Low-dose AT-0174 and conditioned medium of attached human MDA-MB-453 breast cancer cells

AT-0174 is a dual inhibitor of TDO2 and IDO1, the two enzymes that open the kynurenine pathway by converting tryptophan to N-formylkynurenine. Kynurenine, formed from N-formylkynurenine, activates the aryl hydrocarbon receptor. Attached MDA-MB-453 breast cancer cells were given 1 µM AT-0174 or DMSO vehicle for 48 hours in DMEM with 10% serum, and the spent medium was profiled by LC-MS in positive ion mode.

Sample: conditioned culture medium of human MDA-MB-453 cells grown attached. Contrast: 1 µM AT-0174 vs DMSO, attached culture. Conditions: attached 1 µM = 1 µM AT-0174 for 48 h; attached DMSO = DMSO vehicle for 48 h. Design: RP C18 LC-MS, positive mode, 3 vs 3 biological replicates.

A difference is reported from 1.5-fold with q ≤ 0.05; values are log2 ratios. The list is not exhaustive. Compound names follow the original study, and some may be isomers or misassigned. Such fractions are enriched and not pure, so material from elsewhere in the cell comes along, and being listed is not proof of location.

Of 66 compounds tested, none was higher and 2 lower in “attached 1 µM” than in “attached DMSO”.

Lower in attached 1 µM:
- Indole-3-acetic acid [-1.6, q=0.003]
- 5-Hydroxyindoleacetic acid [-0.7, q=0.03]

Both compounds that fall are indole derivatives of tryptophan that arise outside the kynurenine pathway: indole-3-acetic acid via indolepyruvate, and 5-hydroxyindoleacetic acid via serotonin. AT-0174 is a tryptophan mimetic, so effects on other tryptophan-handling enzymes or transport cannot be excluded.